# S100 calcium binding protein A11 (s100a11) in Xenopus tropicalis

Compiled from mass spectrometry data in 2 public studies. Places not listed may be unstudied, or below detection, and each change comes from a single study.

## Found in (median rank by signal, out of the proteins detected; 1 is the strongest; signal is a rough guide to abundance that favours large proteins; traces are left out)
* toe tip [no. 100 of 2300 (1 study)]
* toe tip with claw [no. 120 of 2100 (1 study)]
* back skin [no. 120 of 2100 (1 study)]
* embryo [no. 510 of 1900 (1 study)]